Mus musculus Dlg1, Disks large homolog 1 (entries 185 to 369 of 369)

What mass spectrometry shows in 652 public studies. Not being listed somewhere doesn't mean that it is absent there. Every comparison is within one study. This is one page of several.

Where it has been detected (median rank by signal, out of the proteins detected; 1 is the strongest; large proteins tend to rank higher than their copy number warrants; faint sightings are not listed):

NCU10K cells  no. 1900 of 3600 (1 study)
skeletal muscle  no. 1900 of 3700 (11 studies, middle half 1400 to 2200)
pulmonary artery smooth muscle cells  no. 1500 of 2200 (1 study)
muscle stem cells  no. 2500 of 5900 (2 studies, 1900 to 3000)
bone marrow neutrophils  no. 2100 of 4100 (2 studies, 2000 to 2200)
late 2-cell embryo  no. 2300 of 5200 (2 studies, 2200 to 2500)
dentate gyrus granule cell layer  no. 2000 of 3700 (1 study)
cortical cultures  no. 2100 of 4200 (1 study)
hippocampal CA pyramidal cell layer  no. 2000 of 3800 (1 study)
gastrocnemius muscle  no. 2000 of 3800 (4 studies, 1400 to 2700)
forepaw  no. 2000 of 3500 (1 study)
mast cells  no. 2700 of 6600 (1 study)
quadriceps muscle  no. 2300 of 4700 (2 studies, 2100 to 2500)
superior mesenteric artery  no. 1700 of 2400 (1 study)
immortalized bone marrow-derived macrophages  no. 2500 of 5400 (2 studies, 2000 to 3000)
AML cells  no. 2600 of 5600 (1 study)
Neuro-2a cells  no. 3000 of 7200 (2 studies, 2600 to 3300)
splenic red pulp macrophages  no. 2800 of 6400 (1 study)
spermatogonia  no. 2700 of 5900 (2 studies, 2400 to 3000)
prostate  no. 2000 of 3100 (2 studies, 1900 to 2000)
Th2 cells  no. 3000 of 7200 (2 studies, 2800 to 3200)
peritoneal macrophages  no. 3000 of 6800 (1 study)
CD8+ T cells  no. 3000 of 6900 (10 studies, middle half 2100 to 4100)
naive CD4+ T cells  no. 2400 of 4500 (1 study)
spinal cord stem cell cultures  no. 2600 of 4900 (1 study)
C2C12 myotubes  no. 2300 of 3800 (3 studies, 1600 to 2500)
CD4+ T cells  no. 3100 of 7100 (6 studies, 2800 to 3400)
cortical cultures (Mus musculus with Human alphaherpesvirus 1)  no. 2400 of 4100 (1 study)
bEnd.3 cells  no. 2800 of 5300 (2 studies)
bone marrow  no. 3300 of 7600 (2 studies, 2400 to 4200)
B16 cells  no. 2800 of 5600 (1 study)
activated splenocytes  no. 2700 of 5000 (1 study)
late 1-cell embryo  no. 2800 of 5200 (2 studies, 2700 to 2800)
cytotoxic T cells  no. 3100 of 6700 (4 studies, 2200 to 3600)
testis  no. 3400 of 7800 (4 studies, 2900 to 3800)
granulosa cells  no. 2200 of 3200 (1 study)
MII oocytes  no. 2800 of 5200 (2 studies, 2800 to 2900)
soleus muscle  no. 2800 of 4900 (4 studies, 2100 to 3400)
cortical neurons  no. 3000 of 5800 (6 studies, 1600 to 3300)
preosteoclasts  no. 3000 of 5600 (1 study)
J774A.1 cells  no. 3100 of 5900 (1 study)
cultured microglia  no. 3400 of 7000 (1 study)
B cells  no. 3300 of 6800 (2 studies, 2400 to 4200)
T-cell blasts  no. 2700 of 4100 (1 study)
lung neutrophils  no. 2600 of 4000 (2 studies)
T cells  no. 3400 of 6800 (2 studies, 3000 to 3800)
RAW264.7 cells  no. 2900 of 4900 (3 studies, 1200 to 3000)
preMegE bone marrow progenitors  no. 2700 of 4200 (1 study)
preCFU-E bone marrow progenitors  no. 2800 of 4400 (1 study)
femur  no. 3300 of 6200 (1 study)
peritoneal mast cells  no. 2900 of 4700 (1 study)
blood myeloid cells  no. 3300 of 6000 (1 study)
BMA3.1A7 cells  no. 3200 of 5500 (1 study)
bone marrow monocytes  no. 2700 of 4100 (1 study)
primary neurons  no. 4100 of 9200 (1 study)
neuroblastoma tumor  no. 4000 of 8200 (2 studies, 3800 to 4100)
primary myoblasts  no. 3100 of 5000 (2 studies, 2500 to 3700)
BV-2 cells  no. 3400 of 6200 (3 studies, 2000 to 3500)
microglia  no. 3300 of 5600 (8 studies, middle half 2700 to 3600)
activated B cells  no. 3900 of 7800 (2 studies, 3900 to 4000)
sperm  no. 3000 of 4600 (2 studies, 2700 to 3400)
pelvis  no. 3600 of 6100 (1 study)
round spermatids  no. 3900 of 7000 (1 study)
forearm bone  no. 3700 of 6400 (1 study)
spinal cord macrophages  no. 4400 of 8400 (1 study)
IMG microglial cells  no. 4300 of 7700 (2 studies, 3600 to 4900)

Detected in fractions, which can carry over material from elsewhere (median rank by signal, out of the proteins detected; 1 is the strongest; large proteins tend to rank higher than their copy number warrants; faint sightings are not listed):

E0771 LM2 cells, plasma membrane  no. 180 of 3300 (1 study)
cerebral cortex, synaptic fraction  no. 180 of 1700 (1 study)
brain, synaptoneurosomes  no. 310 of 4300 (1 study)
cerebral cortex, synaptoneurosomes  no. 370 of 5500 (2 studies, 350 to 400)
brain, membranes  no. 340 of 3900 (3 studies, 260 to 650)
brain and spinal cord, myelin  no. 400 of 4400 (1 study)
striatum, synaptosomes  no. 540 of 7800 (1 study)
HCA1 hepatocellular carcinoma cells, extracellular vesicles  no. 160 of 560 (1 study)
cerebral cortex, synaptosomes  no. 680 of 8100 (1 study)
dermal microvascular endothelial cells, extracellular vesicles  no. 470 of 3300 (1 study)
forebrain, integral membranes  no. 360 of 1900 (1 study)
GT1-7 cells, light organelle pellet  no. 520 of 3500 (1 study)
brain, myelin  no. 330 of 1300 (2 studies, 260 to 390)
GT1-7 cells, mitochondria  no. 530 of 3400 (1 study)
spinal cord, insoluble fraction  no. 580 of 3800 (1 study)
T-cell blasts, T-cell immunological synaptosomes  no. 550 of 3300 (1 study)
striatum synaptosomes, synaptosomes  no. 490 of 2500 (1 study)
brain, synaptosomes  no. 430 of 1800 (1 study)
synaptosomes  no. 480 of 2300 (2 studies, 450 to 520)
MC3T3-E1 cells, matrix vesicles  no. 410 of 1600 (1 study)
kidney, nuclear extract  no. 910 of 7200 (1 study)
retina, membranes  no. 740 of 4200 (1 study)
hippocampus, synaptosomes  no. 820 of 5000 (3 studies, 390 to 1000)
heart, membranes  no. 820 of 4900 (1 study)
T-cell blasts, exosomes  no. 710 of 3500 (1 study)
brain, mitochondria  no. 630 of 2700 (2 studies, 610 to 650)
inferior colliculus, synaptosome-enriched P2 fraction  no. 840 of 4700 (1 study)
cerebellum, synaptic membranes  no. 680 of 3000 (1 study)
lung, nuclear extract  no. 1100 of 7400 (1 study)
hippocampus, FACS-sorted mossy fiber synaptosomes  no. 620 of 2400 (1 study)
brain, extracellular vesicles  no. 680 of 2900 (2 studies, 440 to 930)
cerebral cortex, cytosol  no. 1200 of 8200 (1 study)
embryonic fibroblasts, membranes  no. 800 of 3700 (1 study)
prefrontal cortex, synaptic membranes  no. 760 of 3100 (1 study)
liver, nuclear extract  no. 1100 of 6500 (1 study)
brain, synaptic vesicles  no. 790 of 3100 (1 study)
embryonic stem cells, nuclear extract  no. 740 of 2700 (1 study)
9091 pancreatic cancer cells, culture medium  no. 750 of 2700 (1 study)
liver, extracellular matrix  no. 770 of 2800 (1 study)
lung, extracellular vesicles  no. 740 of 2600 (1 study)
hippocampus, synaptic membranes  no. 810 of 2900 (1 study)
C2C12 cells, nucleus  no. 1200 of 5800 (1 study)
hippocampus, cytosol  no. 1400 of 7800 (1 study)
brown adipocytes, mitochondria  no. 920 of 3200 (1 study)
heart left ventricle, soluble fraction  no. 1000 of 3800 (1 study)
mesothelial cells, membranes  no. 1400 of 6000 (1 study)
stem cells, chromatin  no. 1200 of 4600 (1 study)
gonadal white adipocytes, culture medium  no. 1500 of 6900 (1 study)
brain endothelial cells, extracellular vesicles  no. 1300 of 4900 (1 study)
embryonic stem cells, nucleus  no. 1600 of 6700 (1 study)
C2C12 cells, cytoplasm  no. 1700 of 6900 (1 study)
liver, cytoplasm  no. 1700 of 6600 (1 study)
bone marrow, membranes  no. 2000 of 8900 (1 study)
small intestinal epithelial cells, membranes  no. 1700 of 6400 (1 study)

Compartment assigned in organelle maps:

plasma membrane  cortical neurons, E14TG2a cells

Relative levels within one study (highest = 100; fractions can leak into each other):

podocytes 100, mesangial cells 70, glomerular endothelial cells 18
brain 100, kidney 62, liver 39
lung 100, kidney 85, thymus 21, spleen 17
brain 100, kidney 62, liver 46
brain 100, kidney 53, liver 48, large intestine 43, down to bone marrow 17
dorsal spinal cord 100, sciatic nerve 69, paw skin 42, dorsal root ganglion 41
fractions of 4T1 cells: small extracellular vesicles 100, motile vesicles 75, large extracellular vesicles 32, blebbisomes 31, down to 2800 g pellet 23

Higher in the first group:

3T3-L1 adipocytes differentiated in culture; Lactobacillus reuteri lysate vs untreated, day 8 of differentiation: 1.8× (n=4)
primary B cells from mouse lymph nodes, activated in culture; LPS + IL-4 stimulation vs naive: 1.8× (n=3)
B cells purified from lymph nodes of adult C57BL/6 mice; anti-CD40 (40 h) vs naive: 1.5× (n=3)
B cells purified from lymph nodes of adult C57BL/6 mice; anti-CD40 + IL-4 (40 h) vs naive: 1.6× (n=3)
B cells purified from lymph nodes of adult C57BL/6 mice; anti-IgM (40 h) vs naive: 2.1× (n=3)
B cells purified from lymph nodes of adult C57BL/6 mice; anti-IgM + anti-CD40 (40 h) vs naive: 1.8× (n=3); this study has 2 more such comparisons
blastocysts from C57BL/6J female x PWK/PhJ male mice, cultured in vitro from 8-cell embryos vs full-grown oocytes of C57BL/6J female mice; blastocyst vs full-grown oocyte: quantified only in Blastocyst (n=2)
brain of C57BL/6J mice; 4 weeks vs 1 week of age: 4.6× (n=9)
CD8+ T cells from wild-type mice; CD3/CD28 stimulation for 48 h vs not stimulated, Foxk1 knockout: 1.5× (n=4)
cytoplasmic fraction of livers from 3-month-old C57BL/6 mice; p62 T352A knock-in vs p62 wild type, both with hepatocyte Atg7 knockout: 2×
liver of mice; long-acting glucagon analogue vs vehicle, chow diet: 1.7× (n=4)
oocytes isolated from mouse ovaries; postnatal day 15 vs day 10: 2.1× (n=6)
sorted male germ cells from mouse testis; round spermatids vs late diplotene spermatocytes: 3× (n=3)

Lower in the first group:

conditioned medium of lethally irradiated mouse 3T3-J2 fibroblast feeder cells; low-quality vs standard-quality feeder layer, medium at 16 h: 2.3× (n=3)
adipocyte-derived extracellular vesicles from epididymal white adipose tissue of male C57BL/6J mice, isolated by ultracentrifugation; obese vs lean mice, ultracentrifugation-isolated AdEVs: 1.9× (n=4)
laser-microdissected brain tissue regions of mice; amyloid plaques of APPPS1-21 mice vs regions of non-transgenic littermates: 1.9× (n=6)
brown adipose tissue of mice; Emc3 knockout vs floxed control: 1.6× (n=3)
cerebellum of adult mice; insulin glargine vs vehicle, in Atm knockout: 1.8× (n=3)
medium conditioned for 24 h by gonadal white adipose tissue adipocytes from high-fat-diet-fed mice; medium from Atg7 knockout adipocytes vs medium from wild type adipocytes, both on high-fat diet: 1.8× (n=4)
hearts of 26-day-old Bud23 fl/fl mice; Bud23 knockout (Mck-Cre) vs Cre-negative littermate control: 1.6× (n=3)
neutrophils differentiated from mouse Hoxb8 cells for 4 days vs mouse Hoxb8 cell-derived progenitors, before differentiation; day 4 neutrophils vs day 0 progenitors, control cells: 2.3× (n=3)
mitochondria isolated from liver of adult C3H/HeJ mice; DEN-induced tumor vs saline-treated liver: 2.5× (n=8)
mitochondria isolated from liver of adult C3H/HeJ mice; DEN-induced tumor vs nontumor tissue of DEN-treated mice: 1.8× (n=9)
cytoplasmic fraction of livers from 3-month-old C57BL/6 mice; hepatocyte-specific Atg7 knockout vs control: 2.3×
lung tissue of mice; bleomycin vs saline, in Vcan heterozygous mice: 1.9× (n=3)
sorted male germ cells from mouse testis; early pachytene vs zygotene spermatocytes: 1.5× (n=3)
sorted male germ cells from mouse testis; early diplotene vs late pachytene spermatocytes: 3.4× (n=3)

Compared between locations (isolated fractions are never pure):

extracellular vesicles from mouse 4T1 breast cancer cells; MoVes vs large EVs: 2× higher (n=3)
Mus musculus; isolated brain endothelial cells vs full brain tissue: 1.8× lower (n=4)
Mus musculus; dorsal spinal cord vs dorsal root ganglia: 2.4× higher (n=6)
Mus musculus; hippocampus vs cerebral cortex: 1.8× lower (n=16)
Mus musculus; kidney vs brain: 1.6× lower (n=2)
Mus musculus nuclear extract; kidney vs liver, ZT7: 1.5× higher (n=3)
Mus musculus; liver vs brain: 2.5× lower (n=2)
Mus musculus; liver vs brain: 2.2× lower (n=2)
Mus musculus; mesangial cells vs endothelial cells: 3.6× higher (n=5)
mouse neural stem cells; nucleus vs cytosol: 1.6× higher (n=4)
Mus musculus; podocytes vs endothelial cells: 4.8× higher (n=5)
Mus musculus; outer nuclear layer vs photoreceptor segments, in control mice: 9.2× higher (n=6)
Mus musculus T-cell blasts; TIS vs parental cell lysate: 28× higher (n=3)
Mus musculus T-cell blasts; exosomes vs parental cell lysate: 8.6× higher (n=3)
Mus musculus T-cell blasts; TIS vs parental cell lysate: 14× higher (n=3)
Mus musculus T-cell blasts; exosomes vs parental cell lysate: 18× higher (n=3)

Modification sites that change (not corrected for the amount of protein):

S301 phosphorylation (Q811D0): mouse 3T3-L1 adipocytes differentiated in culture; chronic insulin vs untreated, both insulin-stimulated: 1.5× higher (n=4)
S568 phosphorylation (Q811D0): ULK1/ULK2 double knockout mouse embryonic fibroblasts; human ULK1 re-expression vs vector control, both starved in HBSS: 3.7× higher (n=5)
S570 phosphorylation (Q811D0): mouse 3T3-L1 adipocytes differentiated in culture; insulin (100 nM, 10 min) vs no insulin, in control cells: 2.7× higher (n=6)
S571 phosphorylation (Q811D0): mouse 3T3-L1 adipocytes differentiated in culture; insulin (100 nM, 10 min) vs no insulin, in control cells: 2.7× higher (n=6)
S573 phosphorylation (Q811D0): ULK1/ULK2 double knockout mouse embryonic fibroblasts; human ULK1 re-expression vs vector control, both starved in HBSS: 2.2× lower (n=5)
Y399 phosphorylation (Q811D0): mouse NMuMG mammary epithelial cells stably expressing the indicated construct; Fgfr2 lacking exon 18 overexpression vs GFP: quantified only in Fgfr2-dE18 (n=4)
Y399 phosphotyrosine (Q811D0): mouse NMuMG mammary epithelial cells stably expressing the indicated construct; Fgfr2 lacking exon 18 vs full-length Fgfr2: 5.1× higher (n=3)
Y754 phosphotyrosine (Q811D0): mouse NMuMG mammary epithelial cells stably expressing the indicated construct; Fgfr2 lacking exon 18 vs full-length Fgfr2: 7.5× higher (n=3)
Y761 phosphorylation (Q811D0): mouse NMuMG mammary epithelial cells stably expressing the indicated construct; full-length Fgfr2 overexpression vs GFP: quantified only in Fgfr2-FL (n=4)
Y761 phosphorylation (Q811D0): mouse NMuMG mammary epithelial cells stably expressing the indicated construct; Fgfr2 lacking exon 18 overexpression vs GFP: quantified only in Fgfr2-dE18 (n=4)
Y761 phosphorylation (Q811D0): mouse NMuMG mammary epithelial cells stably expressing the indicated construct; Fgfr2 lacking exon 18 vs full-length Fgfr2: 4× higher (n=4)
Y785 phosphotyrosine (Q811D0): mouse NMuMG mammary epithelial cells stably expressing the indicated construct; Fgfr2 lacking exon 18 vs full-length Fgfr2: 1.9× higher (n=3)
Y896 phosphotyrosine (Q811D0): mouse NMuMG mammary epithelial cells stably expressing the indicated construct; Fgfr2 lacking exon 18 vs full-length Fgfr2: 6.5× higher (n=3)